CRLS1 (Cardiolipin synthase (CMP-forming)), Homo sapiens

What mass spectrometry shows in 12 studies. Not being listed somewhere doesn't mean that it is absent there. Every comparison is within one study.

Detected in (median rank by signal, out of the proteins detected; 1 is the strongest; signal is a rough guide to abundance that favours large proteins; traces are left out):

• thoracic aorta | rank 2800 of 6800 (1 study)
• iPSC-derived macrophages | rank 3400 of 9100 (1 study)
• jejunal enterocytes | rank 3600 of 6200 (1 study)
• liver | rank 3900 of 5800 (2 studies, 3700 to 4000)

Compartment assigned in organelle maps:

• mitochondrion | NCI-H1568 cells, NCI-H1975 cells, NCI-H2009 cells, NCI-H727 cells

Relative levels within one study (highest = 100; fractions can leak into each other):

• HCC1569 cells 100, SK-BR-3 cells 73, HCC1187 cells 68, BT-549 cells 58, down to HCC70 cells 29

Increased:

• 10 nM R1881 vs ethanol vehicle [human LNCaP cells grown in charcoal-stripped serum medium]: 2x (n=3)
• day 18 vs day 0 of neuronal induction, 3D culture [human ReNcell neural stem cells differentiated into neurons]: 1.8x (n=2)
• rosiglitazone vs DMSO (8 days) [in vitro differentiated human SGBS adipocytes]: 3.2x (n=3)
• 10 µM TBBPS vs DMSO (8 days) [in vitro differentiated human SGBS adipocytes]: 2.3x (n=4)
• 10 µM TCBPS vs DMSO (8 days) [in vitro differentiated human SGBS adipocytes]: 1.9x (n=4)
• differentiation for 10 days vs undifferentiated, wild type [human SH-SY5Y neuroblastoma cells]: 2.3x (n=3)

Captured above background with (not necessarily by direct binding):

• 1 µM XO44 probe vs no probe (DMSO only) [XO44 probe pull-downs from human MV4-11 cells]: quantified only in Probe only (n=2)